Title: Escherichia coli flhB Flagellar biosynthetic protein FlhB

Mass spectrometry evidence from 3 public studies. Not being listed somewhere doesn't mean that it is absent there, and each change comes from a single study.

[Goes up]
hfq deletion vs wild type, in Escherichia coli K-12 MG1655 cells grown in Gutnick minimal medium and nitrogen-starved for 24 h: 1.8x (n=3)
tsp deletion vs wild type, in Escherichia coli K-12 MG1655 cells in late stationary phase LB culture: 3.6x (n=3)

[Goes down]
tolC ybjP double deletion vs wild type, exponential phase, in Escherichia coli BW25113 cells grown in Mueller Hinton broth, exponential phase: quantified only in WT exponential (n=3)
tolC ybjP double deletion vs wild type, stationary phase, in Escherichia coli BW25113 cells grown in Mueller Hinton broth, stationary phase: quantified only in WT stationary (n=3)